NBN – Nibrin in Homo sapiens (entries 1 to 204 of 614)

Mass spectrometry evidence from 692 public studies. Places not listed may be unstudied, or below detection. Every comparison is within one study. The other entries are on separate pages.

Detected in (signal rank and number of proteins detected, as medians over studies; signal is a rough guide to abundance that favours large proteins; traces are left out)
* LPS141 cells | #570 of 6600 (1 study)
* NCI-H929 cells | #700 of 8500 (1 study)
* iPSC-derived midbrain progenitor cells | #640 of 6700 (1 study)
* JJN-3 cells | #850 of 8400 (1 study)
* KBM-7 cells | #840 of 7500 (1 study)
* QBI-293 cells | #840 of 7000 (1 study)
* LP-1 cells | #1100 of 8100 (1 study)
* skeletal muscle fibers | #630 of 2800 (2 studies, 560 to 700)
* NCI-H1568 cells | #1000 of 7200 (1 study)
* RC-K8 cells | #1100 of 7800 (1 study)
* A549 cells (Homo sapiens with Simian adenovirus Y25 with Severe acute respiratory syndrome coronavirus 2) | #1100 of 6400 (1 study)
* CD34+ hematopoietic stem/progenitor cells | #1200 of 7000 (1 study)
* Flp-In T-REx 293 cells | #1300 of 8300 (1 study)
* giant cell tumor of bone cells | #1200 of 7000 (1 study)
* 1BR3-hTERT cells | #1300 of 7400 (1 study)
* skin tumor | #1200 of 6500 (1 study)
* A549-hACE2 cells (Homo sapiens with Severe acute respiratory syndrome coronavirus 2) | #1300 of 6700 (1 study)
* cultured cancer cells | #1400 of 8300 (1 study)
* A549-hACE2 cells | #1300 of 6700 (1 study)
* BT40 cells | #1100 of 4600 (1 study)
* intermediate monocytes | #1100 of 4100 (1 study)
* N/TERT-1 keratinocytes | #1400 of 6900 (1 study)
* LS1034 cells | #1500 of 7900 (1 study)
* OPM-2 cells | #1500 of 8100 (1 study)
* pleura | #1300 of 5500 (1 study)
* BT-549 cells | #1500 of 7000 (3 studies, 1000 to 1500)
* B cells | #1200 of 4900 (2 studies, 1000 to 1400)
* UM-UC-3 cells | #1200 of 4100 (2 studies, 940 to 1400)
* AML blasts | #1400 of 5800 (2 studies, 590 to 2100)
* osteosarcoma cells | #1500 of 7100 (1 study)
* NCI-H660 cells | #1800 of 9500 (1 study)
* C-28/I2 cells | #1100 of 3800 (1 study)
* SW1463 cells | #1700 of 8600 (1 study)
* fibroblasts (Homo sapiens with Murine respirovirus) | #1600 of 7300 (1 study)
* HLE-B3 cells | #1300 of 4600 (1 study)
* foreskin fibroblasts | #1600 of 7200 (1 study)
* T-ALL cells | #1600 of 7500 (1 study)
* NALM-6 cells | #1700 of 8100 (1 study)
* TIG-3 cells | #1600 of 6700 (1 study)
* embryoid bodies | #1600 of 7200 (1 study)
* SU.86.86 cells | #1700 of 7900 (1 study)
* bone marrow mesenchymal stem cells | #1700 of 7100 (1 study)
* mesangial cells | #1700 of 6800 (1 study)
* SW1990 cells | #1700 of 7000 (1 study)
* low-grade serous ovarian carcinoma cell lines | #1500 of 5500 (1 study)
* Merkel cell carcinoma xenograft tumor (Homo sapiens with Mus musculus) | #2100 of 11000 (1 study)
* renal proximal tubular epithelial cells | #1800 of 7500 (1 study)
* MCF7 and T47D cells | #1800 of 7400 (1 study)
* PSN1 cells | #2000 of 8900 (1 study)
* renal proximal tubular epithelial cells (Homo sapiens with BK polyomavirus) | #1800 of 7500 (1 study)
* SK-BR-3 cells | #1600 of 5600 (3 studies, 640 to 2400)
* EA.hy926 cells | #1900 of 7900 (2 studies, 1500 to 2300)
* HT-1080 cells | #2000 of 8500 (2 studies, 1800 to 2100)
* DAOY cells | #1600 of 5900 (2 studies, 1600 to 1700)
* cultured breast cell line | #1800 of 6900 (1 study)
* TEX cells | #1800 of 6800 (1 study)
* MEL202 R625G-DEG cells | #1900 of 7900 (1 study)
* D283 Med cells | #2100 of 9600 (1 study)
* U-937 cells | #1700 of 6100 (4 studies, 1200 to 2800)
* HT-29 cells | #2000 of 8300 (4 studies, 1500 to 3900)
* mobilized peripheral blood CD34+ cells | #2000 of 8300 (1 study)
* hTERT RPE-1 cells | #1900 of 7100 (3 studies, 1200 to 2600)
* osteoblasts | #1900 of 7100 (1 study)
* CaOV3 cells | #1600 of 5000 (1 study)
* urothelial cells (Homo sapiens with BK polyomavirus) | #1900 of 7500 (1 study)
* OCI-Ly1 cells | #2000 of 7900 (1 study)
* KM12C cells | #1900 of 6800 (1 study)
* HCCLM3 cells | #1700 of 5800 (1 study)
* Burkitt lymphoma tumor | #1600 of 4900 (1 study)
* THP-1 macrophages (Homo sapiens with Vaccinia virus) | #2000 of 7200 (1 study)
* KM12 cells | #1700 of 5500 (2 studies, 1200 to 2300)
* urothelial cells | #2000 of 7500 (1 study)
* LM2 cells | #2000 of 7400 (1 study)
* pancreatic cancer cell lines | #1400 of 3500 (1 study)
* iPSC-derived neural cells | #2200 of 8300 (1 study)
* KURAMOCHI cells | #1700 of 5100 (1 study)
* RT-112 cells | #1200 of 2600 (1 study)
* U251 cells | #1800 of 5400 (3 studies, 1200 to 3400)
* KM12SM cells | #2000 of 6700 (1 study)
* HaCaT cells (Homo sapiens with Human alphaherpesvirus 1) | #1800 of 5800 (1 study)
* SUIT-2.028 cells | #1000 of 1700 (1 study)
* tumor | #1900 of 6200 (1 study)
* HBLAK cells | #1200 of 2400 (1 study)
* MOLT-4 cells | #1800 of 5600 (2 studies, 1400 to 2300)
* mammary epithelial and breast cancer cell lines | #1600 of 4300 (1 study)
* 293T cells (Homo sapiens with Severe acute respiratory syndrome coronavirus 2) | #2200 of 7600 (1 study)
* Calu-3 cells (Homo sapiens with Severe acute respiratory syndrome coronavirus 2) | #2200 of 7400 (3 studies, 1900 to 4200)
* 293T cells | #2200 of 7600 (1 study)
* leukemic stem/progenitor cells | #2200 of 7800 (1 study)
* NB1 cells | #2300 of 8300 (2 studies, 1200 to 3400)
* A-498 cells | #2200 of 7400 (1 study)
* T-REx-293 cells | #2100 of 7100 (2 studies, 1900 to 2400)
* hESC-derived organoids | #2200 of 7200 (1 study)
* ME-1 cells | #2000 of 5800 (1 study)
* T24 cells | #2000 of 5700 (3 studies, 2000 to 2100)
* Mast97 cells | #2400 of 8700 (1 study)
* T47D cells | #1900 of 5600 (5 studies, 820 to 3500)
* ES-2 cells | #1800 of 4800 (1 study)
* PANC-1 cells | #2200 of 7200 (4 studies, 840 to 3000)
* NIH:OVCAR-3 cells | #1800 of 4900 (1 study)
* A549 cells | #2100 of 6500 (24 studies, middle half 1700 to 2400)
* H460 cells | #2100 of 6500 (1 study)
* MV4-11 cells | #2100 of 6300 (6 studies, 1500 to 2700)
* dermal microvascular endothelial cells | #2200 of 6700 (2 studies, 2100 to 2200)
* head and neck squamous cell carcinoma tumor | #2500 of 9200 (1 study)
* A2780 cells | #2300 of 7300 (3 studies, 1500 to 3000)
* BT-20 cells | #2100 of 6000 (2 studies, 1500 to 2600)
* AsPC-1 cells | #2200 of 6700 (1 study)
* glioma stem cells | #2500 of 8500 (2 studies, 2000 to 2900)
* SNU-C5 cells (Homo sapiens with Escherichia coli) | #2600 of 9100 (1 study)
* U-87 MG cells | #2400 of 7900 (2 studies, 1500 to 3300)
* IMR-32 cells | #1500 of 3200 (1 study)
* peripheral blood leukocytes | #1700 of 4100 (1 study)
* PNT1A cells | #2000 of 5300 (1 study)
* EOL-1 cells | #2100 of 5900 (1 study)
* K562 cells | #2100 of 6000 (22 studies, middle half 1600 to 2600)
* HFFF-TERT fibroblasts (Homo sapiens with Human betaherpesvirus 5) | #2300 of 7000 (2 studies, 1600 to 2900)
* OVCAR-3 cells | #2500 of 8700 (2 studies, 2500 to 2600)
* KYSE-270 cells | #2500 of 8300 (1 study)
* Panc 10.05 cells | #2000 of 5500 (1 study)
* 143B cells | #1800 of 4500 (1 study)
* cancer cell lines | #2300 of 6900 (2 studies, 1600 to 3000)
* K029A cells | #2300 of 6600 (1 study)
* gastric cancer cell lines | #2400 of 7500 (1 study)
* pancreatic stroma | #2000 of 5300 (1 study)
* peripheral blood AML blasts | #2100 of 5500 (1 study)
* RS4;11 cells | #2100 of 5800 (1 study)
* VCaP cells | #2200 of 6300 (2 studies, 2000 to 2400)
* Huh7 cells (Homo sapiens with Severe acute respiratory syndrome coronavirus 2) | #2400 of 7600 (1 study)
* SEM cells | #2500 of 8100 (1 study)
* peripheral blood leukemia cells | #2100 of 5600 (3 studies, 1700 to 2600)
* IGROV1 cells | #2000 of 5200 (1 study)
* SNU-C5 cells | #2500 of 8000 (1 study)
* KCNR cells | #2700 of 8700 (1 study)
* HEK293T cells | #2300 of 6300 (28 studies, middle half 1800 to 2700)
* spleen | #1600 of 3200 (1 study)
* SK-MEL-28 cells | #3000 of 11000 (1 study)
* A549-ACE2 cells (Homo sapiens with Severe acute respiratory syndrome coronavirus 2) | #2100 of 5200 (3 studies, 1300 to 3100)
* JHOC-5 cells | #2400 of 6900 (2 studies, 2200 to 2600)
* Hs 578T cells | #2200 of 5600 (2 studies, 860 to 3400)
* iPSC-derived neuronal cells | #2500 of 7600 (1 study)
* MDA-MB-231 cells | #2200 of 5900 (19 studies, middle half 1700 to 3200)
* OCI-AML2 cells | #2100 of 5200 (2 studies, 1700 to 2500)
* A549 cells (Homo sapiens with Influenza A virus) | #2400 of 7100 (4 studies, 890 to 2800)
* HFFF-TERT fibroblasts | #2400 of 6900 (2 studies, 2300 to 2500)
* Kasumi-1 cells | #1900 of 4500 (3 studies, 1700 to 2800)
* LNCaP AI cells | #2400 of 6700 (1 study)
* lymphoma cell lines | #2800 of 9100 (1 study)
* cervical squamous cell carcinoma cells | #2300 of 6300 (1 study)
* MM.1S cells | #2400 of 6900 (4 studies, 1800 to 3400)
* SaOS-2 cells | #2400 of 7000 (1 study)
* OVSAHO cells | #2100 of 5000 (1 study)
* MAST109 cells | #2800 of 8700 (1 study)
* nasal mucosa | #1900 of 4000 (1 study)
* lung adenocarcinoma cells | #2500 of 7100 (2 studies, 1100 to 3900)
* AML cells | #2300 of 5800 (4 studies, 1600 to 3100)
* HEK293 cells | #2500 of 7000 (33 studies, middle half 2200 to 3100)
* prostate cancer organoids | #2500 of 7100 (1 study)
* HEK293 Flp-In cells | #2700 of 8400 (1 study)
* pancreatic tumor | #2700 of 8200 (2 studies, 1900 to 3500)
* Flp-In 293 cells | #2600 of 7700 (1 study)
* ML-2 cells | #2300 of 5800 (1 study)
* fibroblasts | #2500 of 6800 (5 studies, 1700 to 2900)
* BT-474 cells | #2300 of 5800 (4 studies, 1000 to 3600)
* HFFF-TERT fibroblasts (Homo sapiens with Vaccinia virus) | #2500 of 6900 (2 studies, 2400 to 2600)
* MOLM-13 cells | #2300 of 5800 (3 studies, 2100 to 2400)
* embryonic stem cells | #2600 of 7200 (5 studies, 2200 to 4100)
* Ewing sarcoma cells | #2600 of 7300 (1 study)
* H1299 cells | #2600 of 7300 (3 studies, 2400 to 4300)
* MDA-MB-468 cells | #2500 of 6700 (3 studies, 2100 to 3200)
* A549-ACE2 cells (Homo sapiens with Severe acute respiratory syndrome-related coronavirus) | #2100 of 4800 (1 study)
* PL-21 cells | #2300 of 5700 (1 study)
* colorectal tumor | #2800 of 8000 (2 studies, 2000 to 3500)
* A549-ACE2 cells | #2200 of 5100 (3 studies, 1300 to 3000)
* patient-derived tumoroids | #2500 of 6600 (1 study)
* mesenchymal stem cells | #2600 of 6900 (2 studies, 2400 to 2700)
* SK-N-BE(2) cells | #2500 of 6600 (2 studies, 2200 to 2800)
* trophectoderm-like cells | #2900 of 8600 (1 study)
* VL-17A cells | #2400 of 6100 (1 study)
* medulloblastoma tumor | #2800 of 8300 (1 study)
* SK-OV-3 cells | #2200 of 4800 (3 studies, 1700 to 3200)
* RPMI-8226 cells | #2500 of 6200 (2 studies, 1200 to 3700)
* granulosa cells | #2400 of 5700 (1 study)
* 451Lu cells | #2000 of 4000 (1 study)
* chronic lymphocytic leukemia cells | #2000 of 4000 (2 studies, 1700 to 2300)
* U1 cells (Homo sapiens with Human immunodeficiency virus 1) | #2500 of 6400 (1 study)
* HaCaT cells | #2900 of 8400 (3 studies, 1800 to 3000)
* TT cells | #2800 of 8100 (1 study)
* medulloblastoma | #2800 of 7700 (2 studies)
* PLB-985 cells | #2400 of 5900 (1 study)
* breast tumor | #2200 of 4700 (4 studies, 1400 to 4200)
* CD4+ T cells | #2800 of 7700 (2 studies, 2100 to 3500)
* THP-1 cells | #2400 of 5500 (12 studies, middle half 1900 to 2600)
* SIG-M5 cells | #2500 of 5800 (1 study)
* KMS-34 cells | #2200 of 4700 (1 study)
* DKFZ-BT40 cells | #2400 of 5600 (1 study)
* Caco-2 cells | #2700 of 6800 (3 studies, 2200 to 4200)
* exocrine pancreas parenchyma | #2500 of 5900 (1 study)
* LX-2 cells | #2800 of 7300 (2 studies, 1800 to 3700)
* SNU-387 cells | #2600 of 6300 (2 studies, 2500 to 2700)
* OVCAR-8 cells | #2600 of 6300 (2 studies, 1300 to 3900)
* RKO cells | #2700 of 7000 (5 studies, 1700 to 3500)
* breast | #2700 of 6600 (2 studies, 2600 to 2700)
* 1321N1 cells | #3400 of 11000 (1 study)